E3 ubiquitin-protein ligase RNF14 (RNF14), Homo sapiens [Q9UBS8] (entries 1 to 165 of 330)

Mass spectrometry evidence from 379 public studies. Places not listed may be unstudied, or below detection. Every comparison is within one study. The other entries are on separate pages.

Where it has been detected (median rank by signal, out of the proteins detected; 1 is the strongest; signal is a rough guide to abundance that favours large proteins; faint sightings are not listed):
  cultured breast cell line  no. 1300 of 6900 (1 study)
  melanoma cells  no. 1400 of 7400 (1 study)
  anterior lens capsule  no. 1700 of 5500 (1 study)
  lung microvascular endothelial cells  no. 1700 of 4600 (1 study)
  mesangial cells  no. 2100 of 6800 (1 study)
  MRC-5 cells (Homo sapiens with Simian adenovirus Y25 with Severe acute respiratory syndrome coronavirus 2)  no. 2100 of 5900 (1 study)
  MRC-5 cells  no. 2100 of 5900 (1 study)
  LPS141 cells  no. 2200 of 6600 (1 study)
  sperm  no. 2300 of 6800 (2 studies, 1600 to 3000)
  bone marrow plasma cells  no. 1800 of 3900 (1 study)
  synovial membrane  no. 2500 of 7000 (1 study)
  2-cell embryo  no. 2400 of 6100 (1 study)
  HCT-15 cells  no. 2200 of 5400 (1 study)
  germinal vesicle oocytes  no. 2400 of 6000 (1 study)
  SK-BR-3 cells  no. 2300 of 5700 (2 studies, 2000 to 2600)
  cultured adipocytes  no. 2400 of 6000 (1 study)
  SK-MEL-2 cells  no. 2600 of 6600 (1 study)
  UMRC-2 cells  no. 1600 of 2400 (1 study)
  A549-hACE2 cells  no. 2600 of 6700 (1 study)
  TIG-3 cells  no. 2600 of 6700 (1 study)
  THP-1 macrophages (Homo sapiens with Vaccinia virus)  no. 2700 of 7200 (1 study)
  myocardium  no. 2500 of 6000 (1 study)
  microglia  no. 2800 of 7200 (1 study)
  A549-hACE2 cells (Homo sapiens with Severe acute respiratory syndrome coronavirus 2)  no. 2800 of 6700 (1 study)
  pericytes  no. 2700 of 6500 (1 study)
  A549-ACE2 cells (Homo sapiens with Severe acute respiratory syndrome-related coronavirus)  no. 2400 of 4800 (1 study)
  pancreatic cancer cells  no. 2900 of 7000 (2 studies, 2300 to 3400)
  NCI-H929 cells  no. 3200 of 8500 (1 study)
  pericytes (Homo sapiens with Severe acute respiratory syndrome coronavirus 2)  no. 2800 of 6500 (1 study)
  hepatocyte spheroids  no. 2000 of 3400 (2 studies, 1800 to 2300)
  A549-ACE2 cells (Homo sapiens with Severe acute respiratory syndrome coronavirus 2)  no. 2600 of 5500 (2 studies, 2400 to 2800)
  Flp-In 293 cells  no. 3100 of 7700 (1 study)
  THP-1 macrophages  no. 2800 of 6300 (2 studies, 2600 to 3000)
  fibroblasts (Homo sapiens with Murine respirovirus)  no. 3000 of 7300 (1 study)
  pericytes (Homo sapiens with Human immunodeficiency virus 1 with Severe acute respiratory syndrome coronavirus 2)  no. 2900 of 6500 (1 study)
  foreskin fibroblasts  no. 3000 of 7200 (1 study)
  pleura  no. 2700 of 5500 (1 study)
  cervical squamous cell carcinoma cells  no. 2900 of 6300 (1 study)
  HFFF-TERT fibroblasts (Homo sapiens with Human betaherpesvirus 5)  no. 3000 of 7000 (2 studies, 2900 to 3200)
  cardiac organoids  no. 3000 of 6600 (1 study)
  fibroblasts  no. 3000 of 6800 (3 studies, 2600 to 4100)
  Caki-2 cells  no. 2100 of 3300 (1 study)
  skeletal muscle  no. 2400 of 4400 (2 studies, 2400 to 2500)
  SNU-C5 cells (Homo sapiens with Escherichia coli)  no. 3500 of 9100 (1 study)
  HFFF-TERT fibroblasts  no. 3100 of 6900 (2 studies, 2600 to 3500)
  HT-1080 cells  no. 3400 of 8200 (3 studies, 3100 to 3800)
  skeletal muscle myotubes  no. 2100 of 3300 (1 study)
  granulosa cells  no. 2700 of 5200 (2 studies, 2400 to 2900)
  MM.1S cells  no. 3100 of 7000 (3 studies, 3100 to 3800)
  SNU-C5 cells  no. 3300 of 8000 (1 study)
  HCC1937 cells  no. 2400 of 4100 (1 study)
  cardiac fibroblasts  no. 2400 of 3900 (1 study)
  skin fibroblasts  no. 3200 of 7300 (2 studies, 2900 to 3600)
  left ventricle  no. 3000 of 6200 (3 studies, 2500 to 3200)
  T47D cells  no. 2700 of 5200 (4 studies, 2400 to 3400)
  EGI-1 cells  no. 2900 of 5800 (1 study)
  HFFF-TERT fibroblasts (Homo sapiens with Vaccinia virus)  no. 3200 of 6900 (2 studies, 2800 to 3600)
  lung endothelial cells  no. 3500 of 8500 (1 study)
  myotubes  no. 2700 of 4800 (1 study)
  BT-549 cells  no. 3200 of 7000 (3 studies, 2600 to 3700)
  blood  no. 2300 of 3400 (1 study)
  MDA-MB-415 cells  no. 2500 of 4000 (1 study)
  BT-474 cells  no. 3000 of 5800 (4 studies, 2700 to 4400)
  pelvis  no. 2900 of 5400 (1 study)
  HEK293T cells  no. 3300 of 7200 (17 studies, middle half 2600 to 3900)
  hepatocytes  no. 2500 of 4100 (2 studies, 1700 to 3300)
  heart left ventricle  no. 3200 of 6800 (2 studies, 3100 to 3400)
  A549-ACE2 cells  no. 2900 of 5300 (2 studies, 2800 to 2900)
  endothelial cells  no. 2600 of 4300 (1 study)
  colon cancer cells  no. 3100 of 6100 (1 study)
  SK-MEL-28 cells  no. 4100 of 11000 (1 study)
  HEK293 Flp-In cells  no. 3700 of 8400 (1 study)
  MCF7 and T47D cells  no. 3400 of 7400 (1 study)
  LNCaP AI cells  no. 3300 of 6700 (1 study)
  LM2 cells  no. 3500 of 7400 (1 study)
  GAMG cells  no. 3400 of 7000 (2 studies, 2400 to 4400)
  K562 cells  no. 3400 of 7200 (12 studies, middle half 2900 to 3900)
  GSC456 glioblastoma stem cells  no. 3400 of 7000 (1 study)
  adrenal gland  no. 3400 of 6900 (2 studies, 2900 to 3900)
  DAOY cells  no. 3400 of 7000 (1 study)
  hTERT RPE-1 cells  no. 3600 of 7800 (2 studies, 3200 to 4000)
  UM-UC-3 cells  no. 2900 of 5200 (1 study)
  blood outgrowth endothelial cells  no. 3700 of 8300 (1 study)
  HFFF2 cells  no. 3400 of 6700 (1 study)
  liver spheroids  no. 3200 of 5900 (1 study)
  liver endothelial cells  no. 3800 of 8400 (1 study)
  cholangiocytes  no. 3600 of 7500 (1 study)
  A673 cells  no. 3300 of 6300 (1 study)
  A-498 cells  no. 3600 of 7400 (1 study)
  MDA-MB-231 cells  no. 3400 of 6500 (12 studies, middle half 2900 to 3600)
  HEK293T cells (Homo sapiens with Severe acute respiratory syndrome coronavirus 2)  no. 3000 of 5200 (1 study)
  soleus muscle  no. 2500 of 3600 (1 study)
  kidney endothelial cells  no. 3900 of 8500 (1 study)
  aortic endothelial cells  no. 3900 of 8600 (1 study)
  monocyte-derived macrophages  no. 3200 of 5800 (3 studies, 2900 to 4100)
  dermal fibroblasts  no. 3300 of 6100 (4 studies, 2700 to 4100)
  HBEC3-KT cells  no. 2900 of 4600 (1 study)
  HUVEC  no. 3900 of 8500 (3 studies, 3400 to 4100)
  cardiac endothelial cells  no. 3900 of 8400 (1 study)
  SK-MEL-147 cells  no. 3800 of 8000 (1 study)
  iPSC-derived astrocytes (Homo sapiens with JC polyomavirus)  no. 3700 of 7600 (1 study)
  heart  no. 2800 of 4400 (2 studies, 2800 to 2900)
  MIA PaCa-2 cells  no. 3300 of 6100 (8 studies, middle half 2800 to 3600)
  MCF10A cells  no. 3600 of 7300 (4 studies, 2200 to 4100)
  WM239A cells  no. 3600 of 7200 (1 study)
  glioma stem cells  no. 3900 of 8500 (2 studies, 3200 to 4600)
  LNCaP cells  no. 3500 of 6400 (4 studies, 2600 to 4100)
  A549 cells (Homo sapiens with Simian adenovirus Y25 with Severe acute respiratory syndrome coronavirus 2)  no. 3500 of 6400 (1 study)
  pancreas  no. 3200 of 5400 (2 studies, 2100 to 4300)
  kidney tubular epithelial cells  no. 4200 of 9200 (1 study)
  ovarian clear cell carcinoma cells  no. 3400 of 6100 (1 study)
  H1299 cells  no. 3800 of 7500 (2 studies, 3500 to 4000)
  mesenchymal stem cells  no. 3600 of 6900 (2 studies, 3500 to 3700)
  mammary epithelial and breast cancer cell lines  no. 2900 of 4300 (1 study)
  Ramos cells  no. 3600 of 6800 (1 study)
  right atrium  no. 3200 of 5200 (1 study)
  brain endothelial cells  no. 4100 of 8500 (1 study)
  dermal microvascular endothelial cells  no. 3600 of 6700 (2 studies, 3300 to 3900)
  colorectal tumor  no. 4000 of 8000 (2 studies, 2600 to 5400)
  T24 cells  no. 3900 of 7700 (2 studies, 2600 to 5300)
  valve interstitial cells  no. 3900 of 7600 (1 study)
  left atrium  no. 3300 of 5300 (1 study)
  OCI-Ly1 cells  no. 4000 of 7900 (1 study)
  MEL202 R625G-DEG cells  no. 4000 of 7900 (1 study)
  lymphoma cell lines  no. 4300 of 9100 (1 study)
  BLM cells  no. 4000 of 7700 (1 study)
  VCaP cells  no. 3600 of 6300 (2 studies, 3400 to 3800)
  MCF-7 cells  no. 3900 of 7300 (12 studies, middle half 3500 to 4200)
  bone marrow mesenchymal stromal cells  no. 3500 of 5800 (1 study)
  liver  no. 3300 of 5400 (6 studies, 3000 to 3700)
  PC-3 cells  no. 3900 of 7500 (5 studies, 2600 to 5000)
  brain microvascular endothelial cells  no. 3300 of 5300 (3 studies, 3000 to 4400)
  MelJuSo cells  no. 3700 of 6700 (1 study)
  synovial fibroblasts  no. 3500 of 6000 (1 study)
  articular chondrocytes  no. 3900 of 7200 (1 study)
  MDA-MB-231-LM2 cells  no. 3400 of 5600 (1 study)
  A549 cells  no. 3900 of 7300 (17 studies, middle half 3400 to 4300)
  22Rv1 cells  no. 3800 of 6700 (3 studies, 3500 to 3900)
  1321N1 cells  no. 4800 of 11000 (1 study)
  AsPC-1 cells  no. 3800 of 6700 (1 study)
  HPAC cells  no. 3600 of 6100 (1 study)
  SW1990 cells  no. 3900 of 7000 (1 study)
  iPSC-derived microglia  no. 3800 of 6700 (2 studies, 3600 to 4000)
  A375 cells  no. 3800 of 6500 (8 studies, middle half 3300 to 4000)
  HEK293 cells  no. 4000 of 7200 (21 studies, middle half 3700 to 4600)
  A549 cells (Homo sapiens with Influenza B virus)  no. 3400 of 5300 (1 study)
  HepG2 cells  no. 4200 of 8200 (1 study)
  urothelial cells  no. 4100 of 7500 (1 study)
  iPSC-derived cardiomyocytes  no. 3800 of 6500 (1 study)
  PANC-1 cells  no. 4000 of 7200 (4 studies, 3400 to 5200)
  JJN-3 cells  no. 4400 of 8400 (1 study)
  keratinocytes  no. 3300 of 4900 (1 study)
  MV4-11 cells  no. 4400 of 8400 (2 studies, 4000 to 4700)
  K029A cells  no. 3900 of 6600 (1 study)
  urothelial cells (Homo sapiens with BK polyomavirus)  no. 4100 of 7500 (1 study)
  EA.hy926 cells  no. 4200 of 7900 (2 studies, 4100 to 4400)
  vertebra  no. 3600 of 5700 (1 study)
  cultured cancer cells  no. 4400 of 8300 (1 study)
  tumor pericytes  no. 3600 of 5600 (1 study)
  blood neutrophils  no. 3400 of 5000 (1 study)
  Flp-In T-REx 293 cells  no. 4400 of 8300 (1 study)
  SK-OV-3 cells  no. 3400 of 4800 (1 study)
  THP-1 cells (Homo sapiens with Semliki Forest virus)  no. 3400 of 4900 (1 study)
  SUM159PT cells  no. 3600 of 5600 (3 studies, 3600 to 3900)
  QBI-293 cells  no. 4100 of 7000 (1 study)